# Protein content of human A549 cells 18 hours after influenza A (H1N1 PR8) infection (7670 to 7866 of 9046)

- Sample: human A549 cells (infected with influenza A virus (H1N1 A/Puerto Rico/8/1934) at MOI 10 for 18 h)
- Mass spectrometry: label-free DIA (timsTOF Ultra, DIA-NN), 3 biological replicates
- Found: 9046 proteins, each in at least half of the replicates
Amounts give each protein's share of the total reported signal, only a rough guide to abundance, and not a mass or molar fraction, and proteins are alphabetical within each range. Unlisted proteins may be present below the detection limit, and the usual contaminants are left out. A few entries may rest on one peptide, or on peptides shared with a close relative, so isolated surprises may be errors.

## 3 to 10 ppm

| Gene | Protein |
| --- | --- |
| ADCY3 | Adenylate cyclase type 3 |
| ADNP2 | Activity-dependent neuroprotector homeobox protein 2 |
| AFG1L | AFG1-like ATPase |
| ALG3 | Dol-P-Man:Man(5)GlcNAc(2)-PP-Dol alpha-1,3-mannosyltransferase |
| APBA2 | Amyloid-beta A4 precursor protein-binding family A member 2 |
| APBB1 | Amyloid beta precursor protein binding family B member 1 |
| APOE | Apolipoprotein E |
| ATF2 | Cyclic AMP-dependent transcription factor ATF-2 |
| ATG4A | Cysteine protease ATG4A |
| ATG4C | Cysteine protease ATG4C |
| ATP9B | Probable phospholipid-transporting ATPase IIB |
| ATXN7L3 | Ataxin-7-like protein 3 |
| AURKB | Aurora kinase B |
| AXL | Tyrosine-protein kinase receptor UFO |
| BAAT | Bile acid-CoA:amino acid N-acyltransferase |
| BACE2 | Beta-secretase 2 |
| BMPR2 | Bone morphogenetic protein receptor type-2 |
| BRWD1 | Bromodomain and WD repeat-containing protein 1 |
| BTBD8 | BTB/POZ domain-containing protein 8 |
| BTD | Biotinidase |
| C18orf21 | UPF0711 protein C18orf21 |
| C4orf33 | UPF0462 protein C4orf33 |
| CAPN15 | Calpain-15 |
| CARMIL2 | Capping protein, Arp2/3 and myosin-I linker protein 2 |
| CCDC82 | Coiled-coil domain-containing protein 82 |
| CCDC92 | Coiled-coil domain-containing protein 92 |
| CCDC9B | Coiled-coil domain-containing protein 9B |
| CCN2 | CCN family member 2 |
| CENPP | Centromere protein P |
| CEP95 | Centrosomal protein of 95 kDa |
| CHST3 | Carbohydrate sulfotransferase 3 |
| CNOT6 | CCR4-NOT transcription complex subunit 6 |
| CRPPA | D-ribitol-5-phosphate cytidylyltransferase |
| CSNK1E | Casein kinase I isoform epsilon |
| CTDSPL | CTD small phosphatase-like protein |
| CYP2U1 | Cytochrome P450 2U1 |
| DAPK2 | Death-associated protein kinase 2 |
| DCDC2 | Doublecortin domain-containing protein 2 |
| DET1 | DET1 homolog |
| DFFB | DNA fragmentation factor subunit beta |
| DHDDS | Dehydrodolichyl diphosphate synthase complex subunit DHDDS |
| DNAAF3 | Dynein axonemal assembly factor 3 |
| DNASE1L1 | Deoxyribonuclease-1-like 1 |
| DNMT3A | DNA (cytosine-5)-methyltransferase 3A |
| DOK4 | Docking protein 4 |
| DUSP5 | Dual specificity protein phosphatase 5 |
| EEIG2 | EEIG family member 2 |
| EFCAB14 | EF-hand calcium-binding domain-containing protein 14 |
| EFR3B | Protein EFR3 homolog B |
| EMB | Embigin |
| ENC1 | Ectoderm-neural cortex protein 1 |
| EPB41L4B | Band 4.1-like protein 4B |
| EPC2 | Enhancer of polycomb homolog 2 |
| EPN3 | Epsin-3 |
| ERICH1 | Glutamate-rich protein 1 |
| ESPL1 | Separin |
| ETFRF1 | Electron transfer flavoprotein regulatory factor 1 |
| EZH1 | Histone-lysine N-methyltransferase EZH1 |
| F2R | Proteinase-activated receptor 1 |
| FADS3 | Fatty acid desaturase 3 |
| FAM118A | Protein FAM118A |
| FAM50B | Protein FAM50B |
| FAM83D | Protein FAM83D |
| FBXL2 | F-box/LRR-repeat protein 2 |
| FBXL4 | F-box/LRR-repeat protein 4 |
| FIGNL1 | Fidgetin-like protein 1 |
| FOXA2 | Hepatocyte nuclear factor 3-beta |
| FSTL3 | Follistatin-related protein 3 |
| GABRA5 | Gamma-aminobutyric acid receptor subunit alpha-5 |
| GAS2L1 | GAS2-like protein 1 |
| GATA3 | Trans-acting T-cell-specific transcription factor GATA-3 |
| GPATCH11 | G patch domain-containing protein 11 |
| GPBP1 | Vasculin |
| GTPBP2 | GTP-binding protein 2 |
| GTPBP3 | 5-taurinomethyluridine-[tRNA] synthase subunit GTPB3, mitochondrial |
| HCN2 | Potassium/sodium hyperpolarization-activated cyclic nucleotide-gated channel 2 |
| HES1 | Transcription factor HES-1 |
| HMGXB4 | HMG domain-containing protein 4 |
| HOMEZ | Homeobox and leucine zipper protein Homez |
| HORMAD1 | HORMA domain-containing protein 1 |
| IFT43 | Intraflagellar transport protein 43 homolog |
| IGFBP7 | Insulin-like growth factor-binding protein 7 |
| IMMP2L | Mitochondrial inner membrane protease subunit 2 |
| IPP | Actin-binding protein IPP |
| IPPK | Inositol-pentakisphosphate 2-kinase |
| IRF2 | Interferon regulatory factor 2 |
| KCTD21 | BTB/POZ domain-containing protein KCTD21 |
| KIAA0513 | Uncharacterized protein KIAA0513 |
| KIAA0753 | Protein moonraker |
| KIF20A | Kinesin-like protein KIF20A |
| KIF7 | Kinesin-like protein KIF7 |
| KLHL21 | Kelch-like protein 21 |
| LATS1 | Serine/threonine-protein kinase LATS1 |
| LGR4 | Leucine-rich repeat-containing G-protein coupled receptor 4 |
| LRP8 | Low-density lipoprotein receptor-related protein 8 |
| LRRC42 | Leucine-rich repeat-containing protein 42 |
| MAGEA6 | Melanoma-associated antigen 6 |
| MAN2B2 | Epididymis-specific alpha-mannosidase |
| MAPK12 | Mitogen-activated protein kinase 12 |
| MED25 | Mediator of RNA polymerase II transcription subunit 25 |
| MED6 | Mediator of RNA polymerase II transcription subunit 6 |
| MELK | Maternal embryonic leucine zipper kinase |
| METTL25 | Probable methyltransferase-like protein 25 |
| MICU3 | Calcium uptake protein 3, mitochondrial |
| MINDY2 | Ubiquitin carboxyl-terminal hydrolase MINDY-2 |
| MIPOL1 | Mirror-image polydactyly gene 1 protein |
| MND1 | Meiotic nuclear division protein 1 homolog |
| MNT | Max-binding protein MNT |
| MRAS | Ras-related protein M-Ras |
| MTRES1 | Mitochondrial transcription rescue factor 1 |
| NAP1L5 | Nucleosome assembly protein 1-like 5 |
| NAPB | Beta-soluble NSF attachment protein |
| NAV1 | Neuron navigator 1 |
| NAV3 | Neuron navigator 3 |
| NCR3LG1 | Natural cytotoxicity triggering receptor 3 ligand 1 |
| NFYA | Nuclear transcription factor Y subunit alpha |
| NRCAM | Neuronal cell adhesion molecule |
| NT5C1A | Cytosolic 5'-nucleotidase 1A |
| NUSAP1 | Nucleolar and spindle-associated protein 1 |
| PBX2 | Pre-B-cell leukemia transcription factor 2 |
| PDSS2 | All trans-polyprenyl-diphosphate synthase PDSS2 |
| PEX7 | Peroxisomal targeting signal 2 receptor |
| PIGA | Phosphatidylinositol N-acetylglucosaminyltransferase subunit A |
| PIGH | Phosphatidylinositol N-acetylglucosaminyltransferase subunit H |
| PLXNA2 | Plexin-A2 |
| POLR3GL | DNA-directed RNA polymerase III subunit RPC7-like |
| POMT2 | Protein O-mannosyl-transferase 2 |
| PPP1R14A | Protein phosphatase 1 regulatory subunit 14A |
| PRDM10 | PR domain zinc finger protein 10 |
| PRDM2 | PR domain zinc finger protein 2 |
| PRKD3 | Serine/threonine-protein kinase D3 |
| PRKX | cAMP-dependent protein kinase catalytic subunit PRKX |
| PRR14 | Proline-rich protein 14 |
| PRR5 | Proline-rich protein 5 |
| PSMC3IP | Homologous-pairing protein 2 homolog |
| PTPRF | Receptor-type tyrosine-protein phosphatase F |
| PXK | PX domain-containing protein kinase-like protein |
| RAB3IL1 | Guanine nucleotide exchange factor for Rab-3A |
| RABIF | Guanine nucleotide exchange factor MSS4 |
| RAD54L2 | Helicase ARIP4 |
| RBM18 | Probable RNA-binding protein 18 |
| RBP1 | Retinol-binding protein 1 |
| RETREG2 | Reticulophagy regulator 2 |
| RGP1 | RAB6A-GEF complex partner protein 2 |
| RPS6KA6 | Ribosomal protein S6 kinase alpha-6 |
| RRAD | GTP-binding protein RAD |
| SEL1L3 | Protein sel-1 homolog 3 |
| SEMA3A | Semaphorin-3A |
| SENP5 | Sentrin-specific protease 5 |
| SETD6 | N-lysine methyltransferase SETD6 |
| SFMBT1 | Scm-like with four MBT domains protein 1 |
| SKA3 | Spindle and kinetochore-associated protein 3 |
| SLC22A23 | Solute carrier family 22 member 23 |
| SLC25A21 | Mitochondrial 2-oxodicarboxylate carrier |
| SLC25A40 | Mitochondrial glutathione transporter SLC25A40 |
| SLC35A5 | UDP-sugar transporter protein SLC35A5 |
| SLC7A11 | Cystine/glutamate transporter |
| SLC7A6OS | Probable RNA polymerase II nuclear localization protein SLC7A6OS |
| SORBS2 | Sorbin and SH3 domain-containing protein 2 |
| SPIRE1 | Protein spire homolog 1 |
| SPOP | Speckle-type POZ protein |
| SPPL2A | Signal peptide peptidase-like 2A |
| SPRED2 | Sprouty-related, EVH1 domain-containing protein 2 |
| STOML1 | Stomatin-like protein 1 |
| SYBU | Syntabulin |
| SYT17 | Synaptotagmin-17 |
| SYTL2 | Synaptotagmin-like protein 2 |
| THEMIS2 | Protein THEMIS2 |
| TIGD1 | Tigger transposable element-derived protein 1 |
| TIGD5 | Tigger transposable element-derived protein 5 |
| TLE5 | TLE family member 5 |
| TMEM102 | Transmembrane protein 102 |
| TMEM161B | Transmembrane protein 161B |
| TMEM41B | Transmembrane protein 41B |
| TMEM53 | Transmembrane protein 53 |
| TMTC2 | Protein O-mannosyl-transferase TMTC2 |
| TNFSF10 | Tumor necrosis factor ligand superfamily member 10 |
| TOR2A | Torsin-2A |
| TPRN | Taperin |
| TRAF3IP1 | TRAF3-interacting protein 1 |
| UBTD1 | Ubiquitin domain-containing protein 1 |
| UNC13D | Protein unc-13 homolog D |
| USP31 | Ubiquitin carboxyl-terminal hydrolase 31 |
| USP35 | Ubiquitin carboxyl-terminal hydrolase 35 |
| USP53 | Ubiquitin carboxyl-terminal hydrolase 53 |
| WDR76 | WD repeat-containing protein 76 |
| WDTC1 | WD and tetratricopeptide repeats protein 1 |
| XAF1 | XIAP-associated factor 1 |
| ZBTB43 | Zinc finger and BTB domain-containing protein 43 |
| ZBTB44 | Zinc finger and BTB domain-containing protein 44 |
| ZFYVE26 | Zinc finger FYVE domain-containing protein 26 |
| ZKSCAN8 | Zinc finger protein with KRAB and SCAN domains 8 |
| ZNF292 | Zinc finger protein 292 |
| ZNF518A | Zinc finger protein 518A |
| ZNF652 | Zinc finger protein 652 |
| ZNF777 | Zinc finger protein 777 |
| ZSCAN22 | Zinc finger and SCAN domain-containing protein 22 |